## Danio rerio Small ribosomal subunit protein uS15 (rps13) [Q6IMW6]

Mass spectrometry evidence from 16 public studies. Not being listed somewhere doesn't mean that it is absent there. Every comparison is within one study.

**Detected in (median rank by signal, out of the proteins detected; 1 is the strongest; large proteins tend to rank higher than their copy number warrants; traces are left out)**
PAC2 cells	no. 100 of 6400 (1 study)
larval trunk	no. 150 of 5700 (1 study)
liver	no. 150 of 3000 (2 studies, 85 to 210)
endothelial cells	no. 160 of 2000 (1 study)
embryo	no. 270 of 1500 (3 studies, 100 to 470)
larva	no. 260 of 1300 (1 study)
gut	no. 200 of 480 (1 study)
ventricle	no. 720 of 5000 (1 study)
atrium	no. 800 of 5300 (1 study)
testis	no. 380 of 1100 (1 study)
gastrointestinal tract	no. 490 of 1700 (1 study)
heart	no. 440 of 1200 (1 study)
sperm	no. 1000 of 4700 (1 study)
eye	no. 820 of 2700 (1 study)

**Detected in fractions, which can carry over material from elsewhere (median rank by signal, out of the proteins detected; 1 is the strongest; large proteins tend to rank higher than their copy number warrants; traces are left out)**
lens, cortex	no. 150 of 1600 (1 study)
lens, nucleus	no. 240 of 1500 (1 study)